# Hordeum vulgare A0A287UDA4 Uncharacterized protein

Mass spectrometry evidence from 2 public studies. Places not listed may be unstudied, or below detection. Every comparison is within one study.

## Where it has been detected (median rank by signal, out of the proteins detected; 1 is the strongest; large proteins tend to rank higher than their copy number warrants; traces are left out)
- root [#230 of 1900 (1 study)]
- shoot [#260 of 1800 (1 study)]
- root tip [#430 of 3900 (1 study)]

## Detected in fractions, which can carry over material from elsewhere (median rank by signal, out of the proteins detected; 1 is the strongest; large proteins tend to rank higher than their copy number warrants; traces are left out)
- root tip, chromosomes [#840 of 3400 (1 study)]